== AT-rich interaction domain 1A (Arid1a), Rattus norvegicus ==

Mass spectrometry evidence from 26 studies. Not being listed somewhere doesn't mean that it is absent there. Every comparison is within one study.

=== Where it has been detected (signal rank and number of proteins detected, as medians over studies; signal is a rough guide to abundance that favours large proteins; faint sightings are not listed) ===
- heart primordium — no. 500 of 7200 (1 study)
- primitive heart tube — no. 770 of 7100 (1 study)
- R28 cells — no. 650 of 4200 (1 study)
- thymus — no. 780 of 3800 (1 study)
- cortical neurons — no. 1400 of 4700 (1 study)
- neurointermediate lobe of pituitary — no. 2100 of 7400 (2 studies, 2100 to 2200)
- NR8383 cells — no. 2600 of 6000 (1 study)
- cardiomyocytes — no. 2300 of 4700 (2 studies, 2100 to 2500)
- INS-1E cells — no. 3500 of 10000 (1 study)
- submandibular gland — no. 2400 of 4700 (1 study)
- atrial cardiomyocytes — no. 2400 of 4400 (1 study)
- heart — no. 3000 of 6500 (2 studies, 2800 to 3100)
- astrocytes — no. 2300 of 3700 (1 study)
- INS-1 cells — no. 2800 of 5000 (1 study)
- frontal cortex — no. 3300 of 6700 (1 study)
- kidney — no. 3700 of 7600 (2 studies, 3300 to 4100)
- hippocampus — no. 3800 of 8000 (3 studies, 3000 to 5100)
- glomerulus — no. 3500 of 6200 (1 study)
- left ventricle — no. 3400 of 5400 (1 study)
- right atrium — no. 3600 of 5700 (1 study)
- right ventricle — no. 3500 of 5300 (1 study)
- left atrium — no. 3700 of 5600 (1 study)
- spinal cord — no. 4300 of 7100 (1 study)
- bone marrow mesenchymal stromal cells — no. 4300 of 7300 (1 study)

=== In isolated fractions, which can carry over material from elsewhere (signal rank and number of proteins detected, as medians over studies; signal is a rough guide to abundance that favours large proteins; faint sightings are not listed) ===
- INS-1E cells, nucleus — no. 1200 of 9300 (1 study)
- INS-1E cells, membranes — no. 2500 of 9300 (1 study)

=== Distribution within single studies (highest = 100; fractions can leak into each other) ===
- fractions of INS-1E cells: nucleus 100, membranes 26, whole 18, cytoplasm 3

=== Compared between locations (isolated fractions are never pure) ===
- cytoplasm vs total lysate, in Rattus norvegicus INS-1E cells: 8.1× lower (n=3)
- nucleus vs total lysate, in Rattus norvegicus INS-1E cells: 5.4× higher (n=3)

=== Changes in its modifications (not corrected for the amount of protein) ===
- S500 phosphorylation (D4A3E3): hyperosmotic stress vs untreated, in differentiated rat L6 myotubes: 4.8× higher (n=3)